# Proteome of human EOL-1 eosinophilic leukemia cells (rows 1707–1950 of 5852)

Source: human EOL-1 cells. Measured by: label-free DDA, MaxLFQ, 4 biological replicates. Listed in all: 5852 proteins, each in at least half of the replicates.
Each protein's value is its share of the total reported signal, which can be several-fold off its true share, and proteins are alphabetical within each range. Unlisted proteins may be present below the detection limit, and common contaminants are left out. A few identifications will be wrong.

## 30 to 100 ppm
ADI1 (Acireductone dioxygenase); AFG2A (ATPase family gene 2 protein homolog A); ALCAM (CD166 antigen); ALDH9A1 (4-trimethylaminobutyraldehyde dehydrogenase); ANKHD1 (Ankyrin repeat and KH domain-containing protein 1); APOBR (Apolipoprotein B receptor); ARID2 (AT-rich interactive domain-containing protein 2); ASH2L (Set1/Ash2 histone methyltransferase complex subunit ASH2); ASMTL (Probable bifunctional dTTP/UTP pyrophosphatase/methyltransferase protein); ATG3 (Ubiquitin-like-conjugating enzyme ATG3); ATOX1 (Copper transport protein ATOX1); ATP2A3 (Sarcoplasmic/endoplasmic reticulum calcium ATPase 3); ATP2B4 (Plasma membrane calcium-transporting ATPase 4); ATP6V1G1 (V-type proton ATPase subunit G 1); ATRIP (ATR-interacting protein); AZU1 (Azurocidin); BACC1 (BPTF-associated chromatin complex component 1); BCAT2 (Branched-chain-amino-acid aminotransferase, mitochondrial); BDH1 (D-beta-hydroxybutyrate dehydrogenase, mitochondrial); BIN2 (Bridging integrator 2); BMS1 (Ribosome biogenesis protein BMS1 homolog).
BRAT1 (Integrator complex assembly factor BRAT1); BTAF1 (TATA-binding protein-associated factor 172); C19orf53 (Leydig cell tumor 10 kDa protein homolog); CADM1 (Cell adhesion molecule 1); CASP1 (Caspase-1); CBFB (Core-binding factor subunit beta); CBX1 (Chromobox protein homolog 1); CCDC22 (Coiled-coil domain-containing protein 22); CEP170 (Centrosomal protein of 170 kDa); CGAS (Cyclic GMP-AMP synthase); CIAO1 (Probable cytosolic iron-sulfur protein assembly protein CIAO1); CIRBP (Cold-inducible RNA-binding protein); CLPB (Mitochondrial disaggregase); CLTB (Clathrin light chain B); COPS7B (COP9 signalosome complex subunit 7b); COX17 (Cytochrome c oxidase copper chaperone); CRYBG1 (Beta/gamma crystallin domain-containing protein 1); CSNK2A2 (Casein kinase II subunit alpha'); CSRP1 (Cysteine and glycine-rich protein 1); CSTF1 (Cleavage stimulation factor subunit 1); CTDP1 (RNA polymerase II subunit A C-terminal domain phosphatase).
CTNNBL1 (Beta-catenin-like protein 1); CTR9 (RNA polymerase-associated protein CTR9 homolog); CUL2 (Cullin-2); CUTA (Protein CutA); DAP3 (Small ribosomal subunit protein mS29); DDRGK1 (DDRGK domain-containing protein 1); DDX20 (Probable ATP-dependent RNA helicase DDX20); DDX27 (Probable ATP-dependent RNA helicase DDX27); DDX47 (Probable ATP-dependent RNA helicase DDX47); DDX56 (Probable ATP-dependent RNA helicase DDX56); DEF6 (Differentially expressed in FDCP 6 homolog); DHX38 (Pre-mRNA-splicing factor ATP-dependent RNA helicase PRP16); DNAAF5 (Dynein axonemal assembly factor 5); DNAJA3 (DnaJ homolog subfamily A member 3, mitochondrial); DNAJC13 (DnaJ homolog subfamily C member 13); DNAJC3 (DnaJ homolog subfamily C member 3); DPF2 (Zinc finger protein ubi-d4); DPYSL3 (Dihydropyrimidinase-related protein 3); DR1 (Protein Dr1); DUS3L (tRNA-dihydrouridine(47) synthase [NAD(P)(+)]-like); DYNLRB1 (Dynein light chain roadblock-type 1).
ECI1 (Enoyl-CoA delta isomerase 1, mitochondrial); EEFSEC (Selenocysteine-specific elongation factor); EIF2B3 (Translation initiation factor eIF2B subunit gamma); ERAP1 (Endoplasmic reticulum aminopeptidase 1); ERLIN1 (Erlin-1); F5H0B0; FAF1 (FAS-associated factor 1); FAM107B (Protein FAM107B); FKBP2 (Peptidyl-prolyl cis-trans isomerase FKBP2); FNTA (Protein farnesyltransferase/geranylgeranyltransferase type-1 subunit alpha); FRG1 (Protein FRG1); GBP1 (Guanylate-binding protein 1); GEMIN4 (Gem-associated protein 4); GINS3 (DNA replication complex GINS protein PSF3); GIT1 (ARF GTPase-activating protein GIT1); GLA (Alpha-galactosidase A); GLB1 (Beta-galactosidase); GOLGA3 (Golgin subfamily A member 3); GTF3C1 (General transcription factor 3C polypeptide 1); GUSB (Beta-glucuronidase); GYS1 (Glycogen [starch] synthase, muscle).
H0YIV9 (Glutamyl-tRNA(Gln) amidotransferase subunit C, mitochondrial); HK1 (Hexokinase-1); HNRNPH2 (Heterogeneous nuclear ribonucleoprotein H2); HSPA14 (Heat shock 70 kDa protein 14); HSPB1 (Heat shock protein beta-1); HSPBP1 (Hsp70-binding protein 1); ICAM3 (Intercellular adhesion molecule 3); ILK (Scaffold protein ILK); ILVBL (2-hydroxyacyl-CoA lyase 2); INTS3 (Integrator complex subunit 3); ITGB1 (Integrin beta-1); KIF2A (Kinesin-like protein KIF2A); KRI1 (Protein KRI1 homolog); LANCL1 (Glutathione S-transferase LANCL1); LARP4B (La-related protein 4B); LARP7 (La-related protein 7); LRBA (Lipopolysaccharide-responsive and beige-like anchor protein); LRRC8C (Volume-regulated anion channel subunit LRRC8C); LSM2 (U6 snRNA-associated Sm-like protein LSm2); LSM3 (U6 snRNA-associated Sm-like protein LSm3); MARCKSL1 (MARCKS-related protein).
MBD3 (Methyl-CpG-binding domain protein 3); MFSD10 (Major facilitator superfamily domain-containing protein 10); MIA2 (Melanoma inhibitory activity protein 2); MORF4L1 (Mortality factor 4-like protein 1); MPST (3-mercaptopyruvate sulfurtransferase); MRPS2 (Small ribosomal subunit protein uS2m); MRPS23 (Small ribosomal subunit protein mS23); MRPS27 (Small ribosomal subunit protein mS27); MVP (Major vault protein); MYO9B (Unconventional myosin-IXb); NCSTN (Nicastrin); NDUFB7 (NADH dehydrogenase [ubiquinone] 1 beta subcomplex subunit 7); NELFB (Negative elongation factor B); NHP2 (H/ACA ribonucleoprotein complex subunit 2); NIBAN1 (Protein Niban 1); NIFK (MKI67 FHA domain-interacting nucleolar phosphoprotein); NIPBL (Nipped-B-like protein); NIPSNAP2 (Protein NipSnap homolog 2); NLN (Neurolysin, mitochondrial); NOSIP (Nitric oxide synthase-interacting protein); NPLOC4 (Nuclear protein localization protein 4 homolog).
NTPCR (Cancer-related nucleoside-triphosphatase); NUP43 (Nucleoporin Nup43); NUP88 (Nuclear pore complex protein Nup88); OSBPL8 (Oxysterol-binding protein-related protein 8); OSTC (Oligosaccharyltransferase complex subunit OSTC); OXA1L (Mitochondrial inner membrane protein OXA1L); PAIP1 (Polyadenylate-binding protein-interacting protein 1); PARN (Poly(A)-specific ribonuclease PARN); PDCD10 (Programmed cell death protein 10); PDXK (Pyridoxal kinase); PELP1 (Proline-, glutamic acid- and leucine-rich protein 1); PFKM (ATP-dependent 6-phosphofructokinase, muscle type); PHF3 (PHD finger protein 3); PHIP (PH-interacting protein); PHPT1 (14 kDa phosphohistidine phosphatase); PLOD1 (Procollagen-lysine,2-oxoglutarate 5-dioxygenase 1); PMVK (Phosphomevalonate kinase); POLD2 (DNA polymerase delta subunit 2); POLDIP2 (Polymerase delta-interacting protein 2); POLR1A (DNA-directed RNA polymerase I subunit RPA1); POLR1B (DNA-directed RNA polymerase I subunit RPA2).
POLR1C (DNA-directed RNA polymerases I and III subunit RPAC1); POLR2C (DNA-directed RNA polymerase II subunit RPB3); POLR2H (DNA-directed RNA polymerases I, II, and III subunit RPABC3); PPIL1 (Peptidyl-prolyl cis-trans isomerase-like 1); PPIP5K2 (Inositol hexakisphosphate and diphosphoinositol-pentakisphosphate kinase 2); PPP1R27 (Protein phosphatase 1 regulatory subunit 27); PPP1R8 (Nuclear inhibitor of protein phosphatase 1); PPP1R9B (Neurabin-2); PPP3R1 (Calcineurin subunit B type 1); PPP6C (Serine/threonine-protein phosphatase 6 catalytic subunit); PREX1 (Phosphatidylinositol 3,4,5-trisphosphate-dependent Rac exchanger 1 protein); PRKACB (cAMP-dependent protein kinase catalytic subunit beta); PSAT1 (Phosphoserine aminotransferase); PSMB5 (Proteasome subunit beta type-5); PSPH (Phosphoserine phosphatase); PTGES2 (Prostaglandin E synthase 2); PTPN1 (Tyrosine-protein phosphatase non-receptor type 1); PTPN7 (Tyrosine-protein phosphatase non-receptor type 7); PUS7 (Pseudouridylate synthase 7 homolog); PWP2 (Periodic tryptophan protein 2 homolog); PYCR2 (Pyrroline-5-carboxylate reductase 2).
RAB3D (Ras-related protein Rab-3D); RASAL3 (RAS protein activator like-3); RBBP6 (E3 ubiquitin-protein ligase RBBP6); RBM26 (RNA-binding protein 26); RELA (RELA protein); RFTN1 (Raftlin); RPE (Ribulose-phosphate 3-epimerase); RPF2 (Ribosome production factor 2 homolog); RRP1 (Ribosomal RNA processing protein 1 homolog A); RTN3 (Reticulon-3); RTTN (Rotatin); S100A6 (Protein S100-A6); SATB1 (DNA-binding protein SATB1); SCAF11 (Protein SCAF11); SCFD1 (Sec1 family domain-containing protein 1); SCYL1 (N-terminal kinase-like protein); SDAD1 (Protein SDA1 homolog); SDF2L1 (Stromal cell-derived factor 2-like protein 1); SDHB (Succinate dehydrogenase [ubiquinone] iron-sulfur subunit, mitochondrial); SEC23A (Protein transport protein Sec23A); SEPHS1 (Selenide, water dikinase 1).
SERF2 (Small EDRK-rich factor 2); SETX (Probable helicase senataxin); SFXN3 (Sideroflexin-3); SH3GLB1 (Endophilin-B1); SLC25A24 (Mitochondrial adenyl nucleotide antiporter SLC25A24); SMAP2 (Stromal membrane-associated protein 2); SMNDC1 (Survival of motor neuron-related-splicing factor 30); SNAP23 (Synaptosomal-associated protein 23); SNTB1 (Beta-1-syntrophin); SNX6 (Sorting nexin-6); SPAG9 (C-Jun-amino-terminal kinase-interacting protein 4); SPCS2 (Signal peptidase complex subunit 2); SPG7 (Mitochondrial inner membrane m-AAA protease component paraplegin); STING1 (Stimulator of interferon genes protein); STRN (Striatin); STUB1 (E3 ubiquitin-protein ligase CHIP); TACC3 (Transforming acidic coiled-coil-containing protein 3); TBL2 (Transducin beta-like protein 2); THOC3 (THO complex subunit 3); TIA1 (Cytotoxic granule associated RNA binding protein TIA1); TIMM8B (Mitochondrial import inner membrane translocase subunit Tim8 B).
TKFC (Triokinase/FMN cyclase); TM9SF2 (Transmembrane 9 superfamily member 2); TM9SF3 (Transmembrane 9 superfamily member 3); TMA7 (Translation machinery-associated protein 7); TMED4 (Transmembrane emp24 domain-containing protein 4); TMED5 (Transmembrane emp24 domain-containing protein 5); TMX3 (Protein disulfide-isomerase TMX3); TPX2 (Targeting protein for Xklp2); TRIM22 (E3 ubiquitin-protein ligase TRIM22); TRIR (Telomerase RNA component interacting RNase); TRNT1 (CCA tRNA nucleotidyltransferase 1, mitochondrial); TUBGCP2 (Gamma-tubulin complex component 2); TXLNA (Alpha-taxilin); UBE2O ((E3-independent) E2 ubiquitin-conjugating enzyme); UBE3A (Ubiquitin-protein ligase E3A); UBQLN2 (Ubiquilin-2); UCHL3 (Ubiquitin carboxyl-terminal hydrolase isozyme L3); UCK2 (Uridine-cytidine kinase 2); UPF2 (Regulator of nonsense transcripts 2); URB1 (Nucleolar pre-ribosomal-associated protein 1); VPS26B (Vacuolar protein sorting-associated protein 26B).
WAS (Actin nucleation-promoting factor WAS); WASHC2A (WASH complex subunit 2A); WDHD1 (WD repeat and HMG-box DNA-binding protein 1); WDR18 (WD repeat-containing protein 18); WDR3 (WD repeat-containing protein 3); WDR33 (pre-mRNA 3' end processing protein WDR33); WDR5 (WD repeat-containing protein 5); WDR77 (Methylosome protein WDR77); YTHDC1 (YTH domain-containing protein 1); ZMYM3 (Zinc finger MYM-type protein 3); ZPR1 (Zinc finger protein ZPR1); ZRSR2/ZRSR2P1 (U2 small nuclear ribonucleoprotein auxiliary factor 35 kDa subunit-related protein 2); ZW10 (Centromere/kinetochore protein zw10 homolog).